Homo sapiens F-box only protein 22 (FBXO22) (entries 1 to 287 of 574)

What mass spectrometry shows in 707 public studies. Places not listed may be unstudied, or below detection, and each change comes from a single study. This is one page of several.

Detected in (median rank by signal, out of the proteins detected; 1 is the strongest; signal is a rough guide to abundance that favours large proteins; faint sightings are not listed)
  endothelial colony forming cells; #790 of 8300 (1 study)
  germinal vesicle oocytes; #970 of 6000 (1 study)
  2-cell embryo; #1100 of 6100 (1 study)
  cervical squamous cell carcinoma cells; #1100 of 6300 (1 study)
  cultured adipocytes; #1200 of 6000 (1 study)
  A2780 cells; #1300 of 7300 (3 studies, 1300 to 2100)
  Hs 578T cells; #1300 of 5500 (1 study)
  oocytes; #780 of 1900 (1 study)
  patient-derived tumoroids; #1500 of 6600 (1 study)
  colorectal tumor; #1700 of 8000 (2 studies, 1600 to 1800)
  LN-229 cells; #1000 of 2900 (1 study)
  urothelial cells; #1700 of 7500 (1 study)
  kidney organoids; #1200 of 3400 (1 study)
  H1792 cells; #1100 of 2900 (1 study)
  urothelial cells (Homo sapiens with BK polyomavirus); #1700 of 7500 (1 study)
  stem cell-derived islets; #1400 of 4700 (1 study)
  neural stem cells; #2000 of 8400 (2 studies, 1500 to 2400)
  trophectoderm-like cells; #2100 of 8600 (1 study)
  A549 cells (Homo sapiens with Influenza A virus); #1900 of 7100 (4 studies, 1700 to 3400)
  lymphoma cell lines; #2200 of 9100 (1 study)
  HCT-15 cells; #1700 of 5400 (1 study)
  LS180 cells; #2400 of 11000 (1 study)
  HepG2 cells; #1800 of 6200 (19 studies, middle half 1700 to 2200)
  A549 cells (Homo sapiens with Simian adenovirus Y25 with Severe acute respiratory syndrome coronavirus 2); #1900 of 6400 (1 study)
  NCI-H292 cells; #1800 of 6000 (1 study)
  OV81.2 cells; #2000 of 7200 (1 study)
  HFFF2 cells; #2000 of 6700 (1 study)
  A549 cells (Homo sapiens with Human adenovirus C serotype 5); #1800 of 5600 (1 study)
  A549 cells (Homo sapiens with Influenza B virus); #1800 of 5300 (1 study)
  cultured cancer cells; #2300 of 8300 (1 study)
  SK-MEL-147 cells; #2200 of 8000 (1 study)
  low-grade serous ovarian cancer cells; #1400 of 3400 (1 study)
  MDA-MB-231-LM2 cells; #1900 of 5600 (1 study)
  soleus muscle; #1900 of 5800 (1 study)
  LNCaP cells; #2000 of 6300 (5 studies, 1000 to 3300)
  HAP1 cells; #2100 of 7100 (11 studies, middle half 1600 to 2700)
  HEK293A cells; #1700 of 4400 (1 study)
  exocrine pancreas; #1900 of 5800 (2 studies, 1500 to 2400)
  MRC-5 cells; #2000 of 5900 (1 study)
  pleura; #1900 of 5500 (1 study)
  A431 cells; #2300 of 7900 (1 study)
  GSC456 glioblastoma stem cells; #2200 of 7000 (1 study)
  1321N1 cells; #2700 of 11000 (1 study)
  iPSC-derived neurons; #2300 of 7500 (4 studies, 1800 to 4300)
  A375R cells; #2000 of 5600 (1 study)
  MRC-5 cells (Homo sapiens with Simian adenovirus Y25 with Severe acute respiratory syndrome coronavirus 2); #2100 of 5900 (1 study)
  jejunal enteroids; #2200 of 6700 (1 study)
  LPS141 cells; #2200 of 6600 (1 study)
  differentiated neural progenitor cells; #2100 of 5900 (1 study)
  colon cancer cells; #2100 of 6100 (1 study)
  A673 cells; #2100 of 5900 (2 studies, 1800 to 2400)
  BE(2)-C cells; #2000 of 5400 (2 studies, 1100 to 3000)
  placenta barrier model; #2300 of 7000 (1 study)
  medulloblastoma tumor; #2500 of 8300 (1 study)
  SU.86.86 cells; #2500 of 7900 (1 study)
  BT-549 cells; #2300 of 7000 (3 studies, 1600 to 4100)
  HepAD38 cells; #1800 of 4400 (1 study)
  HEK293 cells; #2300 of 6900 (35 studies, middle half 1900 to 3000)
  RKO cells; #2300 of 6600 (4 studies, 2000 to 3100)
  293T cells (Homo sapiens with Severe acute respiratory syndrome coronavirus 2); #2400 of 7600 (1 study)
  induced pluripotent stem cells; #2500 of 7800 (12 studies, middle half 2100 to 3400)
  T47D cells; #2000 of 4800 (7 studies, 900 to 2300)
  prostate cancer cells; #2800 of 9600 (1 study)
  skin fibroblasts; #2400 of 7300 (2 studies, 1700 to 3200)
  293T cells; #2500 of 7600 (1 study)
  podocytes; #1600 of 2900 (1 study)
  thyroid; #1300 of 1900 (1 study)
  IMR-90 cells; #2500 of 7500 (1 study)
  honeycomb cyst airway; #1700 of 3500 (1 study)
  MCF-7 cells; #2200 of 5600 (24 studies, middle half 1700 to 2800)
  differentiated neurons; #1700 of 3200 (1 study)
  OKF6/TERT1 cells; #1900 of 4100 (1 study)
  iPSC-derived myoblasts; #2200 of 5700 (1 study)
  AML blasts; #2200 of 5800 (2 studies, 1100 to 3400)
  MCF10A cells; #2500 of 7200 (5 studies, 1800 to 2900)
  MFM223 and MDA-MB-231 cells; #2500 of 6900 (1 study)
  pancreatic islets; #2300 of 5800 (2 studies, 2000 to 2500)
  cancer-associated fibroblasts; #2500 of 6700 (2 studies, 2100 to 2800)
  DU145 cells; #2400 of 6200 (2 studies, 1800 to 2900)
  A549 cells; #2400 of 6500 (24 studies, middle half 1800 to 2800)
  AML cells; #2300 of 5700 (3 studies, 2000 to 3000)
  HEK293 Flp-In cells; #2800 of 8400 (1 study)
  CD8+ CAR-T cells; #2400 of 6400 (1 study)
  neural progenitor cells; #2600 of 7300 (3 studies, 2400 to 3100)
  DLD-1 cells; #2500 of 6600 (5 studies, 2200 to 3000)
  KM12C cells; #2500 of 6800 (1 study)
  H1299 cells; #2600 of 7300 (3 studies, 1900 to 2900)
  pancreatic cancer cells; #2600 of 7000 (2 studies, 2200 to 2900)
  QBI-293 cells; #2600 of 7000 (1 study)
  NB1 cells; #2800 of 8300 (2 studies, 2500 to 3200)
  JHOC-5 cells; #2600 of 6900 (2 studies, 1600 to 3500)
  H4 neuroglioma cells; #1800 of 3500 (1 study)
  skin tumor; #2500 of 6500 (1 study)
  GAMG cells; #2700 of 7400 (1 study)
  HT-1080 cells; #2200 of 5000 (5 studies, 1900 to 3100)
  AMO-1 cells; #2300 of 5300 (1 study)
  pluripotent stem cells; #2400 of 5600 (1 study)
  A549-hACE2 cells (Homo sapiens with Severe acute respiratory syndrome coronavirus 2); #2600 of 6700 (1 study)
  DKFZ-BT40 cells; #2400 of 5600 (1 study)
  rectal cancer; #2000 of 4000 (1 study)
  HCC1937 cells; #2000 of 4100 (1 study)
  colon organoids; #2700 of 7500 (1 study)
  Merkel cell carcinoma xenograft tumor (Homo sapiens with Mus musculus); #3300 of 11000 (1 study)
  UPMD2 cells; #1800 of 3200 (1 study)
  prostate tumor orthograft (Homo sapiens with Mus musculus); #1700 of 3000 (1 study)
  N/TERT keratinocytes; #2200 of 4700 (1 study)
  A549-hACE2 cells; #2600 of 6700 (1 study)
  choroid plexus organoids; #2500 of 6300 (1 study)
  NCI-H1975 cells; #2800 of 7900 (1 study)
  adrenal gland; #2700 of 6900 (2 studies, 2600 to 2700)
  glioblastoma cells; #2700 of 7200 (3 studies, 2200 to 6200)
  BLM cells; #2800 of 7700 (1 study)
  Ewing sarcoma xenograft tumors (Homo sapiens with Mus musculus); #2400 of 5600 (1 study)
  Calu-3 cells (Homo sapiens with Severe acute respiratory syndrome coronavirus 2); #2800 of 7400 (4 studies, 1800 to 3000)
  451Lu cells; #2000 of 4000 (1 study)
  enteroids; #2600 of 6300 (1 study)
  COR-L24 cells; #3000 of 8500 (1 study)
  Caco-2 cells; #2300 of 5200 (5 studies, 1600 to 3400)
  HBEC3-KT cells; #2200 of 4600 (1 study)
  HFFF2 cells (Homo sapiens with Human betaherpesvirus 5); #2700 of 6800 (1 study)
  HMy2.C1R cells; #2900 of 7700 (1 study)
  medulloblastoma; #2900 of 7700 (2 studies, 2500 to 3300)
  MIA PaCa-2 cells; #2500 of 6100 (9 studies, middle half 2200 to 2800)
  SUM159PT cells; #2400 of 5600 (4 studies, 2000 to 3600)
  PSN1 cells; #3100 of 8900 (1 study)
  iPSC-derived midbrain progenitor cells; #2700 of 6700 (1 study)
  HCT116 cells; #2600 of 6000 (24 studies, middle half 1900 to 3000)
  peripheral blood leukocytes; #2100 of 4100 (1 study)
  Flp-In 293 cells; #2900 of 7700 (1 study)
  OE19 cells; #1900 of 3200 (1 study)
  cerebral organoids; #2700 of 6500 (6 studies, 2100 to 3600)
  U2OS cells; #2400 of 5400 (17 studies, middle half 1900 to 2700)
  HEK293T cells; #2500 of 5700 (33 studies, middle half 2200 to 3000)
  SK-MEL-2 cells; #2700 of 6600 (1 study)
  MCF7-TR cells; #1900 of 3100 (1 study)
  breast; #2700 of 6600 (2 studies, 2400 to 3000)
  LS1034 cells; #3000 of 7900 (1 study)
  CD8+ T cells; #1800 of 2900 (1 study)
  DKFZ-BT66 cells; #2500 of 5700 (1 study)
  pancreas; #2600 of 6200 (3 studies, 2300 to 3100)
  HL-60 cells; #2500 of 5400 (3 studies, 1800 to 2900)
  MDA-MB-468 cells; #2800 of 6700 (3 studies, 2300 to 2800)
  C3A cells; #2000 of 3400 (1 study)
  leukemic stem/progenitor cells; #3000 of 7800 (1 study)
  U251 cells; #2800 of 6600 (2 studies, 2400 to 3100)
  Ramos cells; #2500 of 5500 (4 studies, 1200 to 4200)
  Calu-3 cells; #2900 of 7400 (2 studies, 2600 to 3200)
  OECM-1 cells; #2800 of 6700 (1 study)
  intestinal epithelial cell monolayers; #2500 of 5500 (1 study)
  KM12SM cells; #2800 of 6700 (1 study)
  SK-N-BE(2)-C cells; #2300 of 4700 (1 study)
  2102Ep cells; #1900 of 3200 (1 study)
  SK-N-BE(2) cells; #2800 of 6600 (2 studies, 2700 to 2900)
  Jurkat cells; #2800 of 6500 (13 studies, middle half 2100 to 2900)
  Capan-2 cells; #2400 of 4900 (1 study)
  22Rv1 cells; #2600 of 6000 (5 studies, 1100 to 2900)
  A375 cells; #2700 of 6100 (9 studies, middle half 2100 to 3000)
  dermal microvascular endothelial cells; #2800 of 6700 (2 studies, 2300 to 3400)
  MEL202 R625G-DEG cells; #3100 of 7900 (1 study)
  143B cells; #2300 of 4500 (1 study)
  limbal epithelial stem cells; #2200 of 4100 (1 study)
  Ewing sarcoma cells; #3000 of 7300 (1 study)
  HT-29 cells; #3300 of 9100 (3 studies, 3000 to 3400)
  ovarian carcinoma; #2300 of 4400 (1 study)
  HFFF-TERT fibroblasts (Homo sapiens with Human betaherpesvirus 5); #3100 of 7800 (1 study)
  Huh7 cells (Homo sapiens with Severe acute respiratory syndrome coronavirus 2); #2700 of 5900 (2 studies, 2500 to 2900)
  SW620 cells; #2900 of 6800 (3 studies, 2600 to 3400)
  skin organoid epidermis; #2900 of 7100 (1 study)
  trophectoderm stem cells; #1900 of 3000 (1 study)
  stem cell-derived cerebral organoids; #2600 of 5600 (1 study)
  A549-ACE2 cells (Homo sapiens with Severe acute respiratory syndrome coronavirus 2); #2600 of 5700 (3 studies, 2400 to 2900)
  MAST109 cells; #3300 of 8700 (1 study)
  mobilized peripheral blood CD34+ cells; #3200 of 8300 (1 study)
  MOLM-13 cells; #2700 of 5800 (3 studies, 2300 to 3100)
  SiHa cells (Homo sapiens with Human papillomavirus type 16); #2200 of 3900 (1 study)
  SK-N-BE(2) cells (Homo sapiens with Human alphaherpesvirus 3); #2600 of 5600 (1 study)
  OVSAHO cells; #2500 of 5000 (1 study)
  CHME3 cells; #2200 of 3800 (1 study)
  U-87 MG cells; #3200 of 7900 (2 studies, 3000 to 3300)
  A549-ACE2 cells; #2700 of 5700 (3 studies, 2300 to 2800)
  MCF7 and T47D cells; #3100 of 7400 (1 study)
  THP-1 cells; #2700 of 5900 (10 studies, middle half 2700 to 3700)
  kidney tubulointerstitium; #2900 of 6800 (1 study)
  SEM cells; #3200 of 8100 (1 study)
  lentoid bodies; #3300 of 8700 (1 study)
  chronic lymphocytic leukemia cells; #2300 of 4000 (2 studies, 1900 to 2700)
  MUTZ-3 cells; #2300 of 4200 (1 study)
  HaCaT cells; #3300 of 8400 (3 studies, 2800 to 3300)
  kidney tubular epithelial cells; #3400 of 9200 (1 study)
  MV4-11 cells; #3000 of 7000 (4 studies, 1900 to 3400)
  Huh7 cells (Homo sapiens with SARS coronavirus); #2900 of 6500 (1 study)
  MDA-MB-415 cells; #2300 of 4000 (1 study)
  TT cells; #3200 of 8100 (1 study)
  ovarian clear cell carcinoma cells; #2800 of 6100 (1 study)
  AsPC-1 cells; #3000 of 6700 (1 study)
  HaCaT cells (Homo sapiens with Human alphaherpesvirus 1); #2800 of 5800 (1 study)
  T cells; #2500 of 4800 (4 studies, 1600 to 2900)
  epidermis of skin equivalent; #2200 of 3700 (1 study)
  lung adenocarcinoma cells; #3100 of 7100 (2 studies, 3000 to 3200)
  cholangiocytes; #3200 of 7500 (1 study)
  fibroblasts (Homo sapiens with Human betaherpesvirus 5); #3000 of 6900 (1 study)
  neuroblastoma cells; #2300 of 3800 (1 study)
  pheochromocytoma cells; #2200 of 3600 (1 study)
  HFF-1 cells; #3000 of 6500 (2 studies, 2500 to 3400)
  T-REx-293 cells; #3500 of 8900 (1 study)
  A549 cells (Homo sapiens with Severe acute respiratory syndrome coronavirus 2); #2900 of 6000 (2 studies)
  giant cell tumor of bone cells; #3100 of 7000 (1 study)
  HPNE cells; #2600 of 4900 (1 study)
  PNT1A cells; #2700 of 5300 (1 study)
  kidney; #2500 of 4500 (1 study)
  KCNR cells; #3400 of 8700 (1 study)
  KARPAS-45 cells; #2100 of 3400 (1 study)
  H441 cells; #3300 of 7700 (2 studies, 3200 to 3400)
  Mast97 cells; #3500 of 8700 (1 study)
  A431/CCKBR cells; #2200 of 3500 (1 study)
  SK-BR-3 cells; #2800 of 5600 (1 study)
  renal proximal tubular epithelial cells; #3200 of 7500 (1 study)
  iPSC-derived astrocytes; #3100 of 6900 (2 studies, 2800 to 3400)
  SH-SY5Y cells; #3200 of 7500 (11 studies, middle half 3100 to 3600)
  BT-474 cells; #2900 of 5800 (4 studies, 1600 to 3600)
  SCaBER cells; #2700 of 5400 (1 study)
  SNU-387 cells; #3000 of 6300 (2 studies, 2000 to 3900)
  jejunal mucosa; #3000 of 6400 (1 study)
  renal proximal tubular epithelial cells (Homo sapiens with BK polyomavirus); #3200 of 7500 (1 study)
  NCI-H23 cells; #2800 of 5400 (2 studies, 1100 to 4400)
  granulosa cells; #2800 of 5700 (1 study)
  melanoma; #3200 of 7300 (3 studies, 1300 to 3600)
  peripheral blood mononuclear cells; #2800 of 5500 (2 studies, 2000 to 3600)
  bone marrow plasma cells; #2900 of 5900 (1 study)
  Huh7 xenograft tumor (Homo sapiens with Mus musculus); #2500 of 4400 (1 study)
  ARPE-19 cells; #3000 of 6600 (2 studies, 1900 to 4200)
  pancreatic stellate cells; #2500 of 4200 (1 study)
  SUP-T1 cells; #2100 of 3100 (1 study)
  Expi293F cells; #2200 of 3400 (1 study)
  H9 embryonic stem cells; #2600 of 4600 (1 study)
  HPAF-II cells; #2700 of 4900 (1 study)
  Panc 10.05 cells; #2800 of 5500 (1 study)
  A549-ACE2 cells (Homo sapiens with Severe acute respiratory syndrome-related coronavirus); #2900 of 5700 (1 study)
  ovarian tumor; #3300 of 7300 (3 studies, 2300 to 3300)
  HMEC-1 cells; #2200 of 3300 (1 study)
  iPSC-derived dopaminergic neurons; #3600 of 8800 (1 study)
  HMC3 cells; #3400 of 8100 (2 studies, 1300 to 5500)
  Huh7 cells; #3300 of 7500 (8 studies, middle half 2900 to 4300)
  cortical organoids; #2700 of 4900 (1 study)
  induced neurons; #3600 of 8700 (2 studies, 3000 to 4100)
  low-grade serous ovarian carcinoma cell lines; #2800 of 5500 (1 study)
  exocrine pancreas parenchyma; #2900 of 5900 (1 study)
  NT2-D1 cells; #2700 of 4800 (1 study)
  A-498 cells; #3300 of 7400 (1 study)
  pancreatic neuroendocrine neoplasm; #3200 of 7000 (1 study)
  LNCaP AI cells; #3200 of 6700 (1 study)
  Caco-2 cells (Homo sapiens with Severe acute respiratory syndrome coronavirus 2); #2800 of 5200 (3 studies, 1600 to 3000)
  CaOV3 cells; #2800 of 5000 (1 study)
  hepatic progenitor cells; #2300 of 3400 (1 study)
  iPSC-derived neural cells; #3500 of 8300 (1 study)
  hippocampal graft (Homo sapiens with Mus musculus); #3400 of 7600 (1 study)
  H226 cells; #2200 of 3100 (1 study)
  MDA-MB-231 cells; #3000 of 6000 (16 studies, middle half 2200 to 3900)
  SKOV3-IP1 cells; #3100 of 6300 (1 study)
  MM.1S cells; #3100 of 6400 (6 studies, 2400 to 3900)
  SIG-M5 cells; #3000 of 5800 (1 study)
  aortic endothelial cells; #3700 of 8600 (1 study)
  NCI-H2030 cells; #3000 of 5600 (2 studies, 2900 to 3000)
  CD4+ CAR-T cells; #2800 of 5100 (1 study)
  SW480 cells; #3300 of 6900 (7 studies, 2400 to 4300)
  SW1463 cells; #3700 of 8600 (1 study)
  iPSC-derived cardiomyocytes; #3200 of 6500 (3 studies, 2000 to 4800)
  imBMEP-A cells; #2400 of 3500 (1 study)
  dental pulp stem cells; #2600 of 4400 (1 study)
  BeWo b30 cells; #2500 of 4000 (1 study)
  cardiac organoids; #2900 of 5200 (2 studies, 2600 to 3200)
  cancer cell lines; #3300 of 6900 (2 studies, 2800 to 3900)
  THP-1 cells (Homo sapiens with Semliki Forest virus); #2800 of 4900 (1 study)
  lung; #3400 of 7300 (4 studies, 2600 to 4800)
  brain endothelial cells; #3700 of 8500 (1 study)
  U1 cells (Homo sapiens with Human immunodeficiency virus 1); #3200 of 6400 (1 study)
  Purkinje cells; #2300 of 3400 (1 study)
  blood neutrophils; #2800 of 4700 (2 studies, 2700 to 2800)
  hematopoietic stem cells; #2400 of 3500 (1 study)
  LM3 cells; #2900 of 5300 (1 study)
  liver metastasis; #3400 of 7000 (1 study)
  WM239A cells; #3400 of 7200 (1 study)
  JeKo-1 cells; #3000 of 5500 (1 study)
  hippocampus; #3000 of 5300 (1 study)
  intestinal organoid monolayers (Homo sapiens with microbial community); #3300 of 6300 (1 study)
  OCI-Ly1 cells; #3600 of 7900 (1 study)
  astrocytes; #3100 of 5600 (1 study)